Title: Toxoplasma gondii TGGT1_219140 (EF-1 guanine nucleotide exchange domain-containing protein) [A0A125YHV0]

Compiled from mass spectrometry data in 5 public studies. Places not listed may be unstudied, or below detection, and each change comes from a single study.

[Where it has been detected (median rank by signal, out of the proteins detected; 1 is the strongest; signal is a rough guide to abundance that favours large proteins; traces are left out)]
* cultured cells; rank 390 of 2600 (1 study)
* tachyzoites; rank 620 of 4400 (3 studies, 260 to 680)

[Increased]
* Toxoplasma gondii infection vs uninfected, in cultured human cells: quantified only in infected (n=6)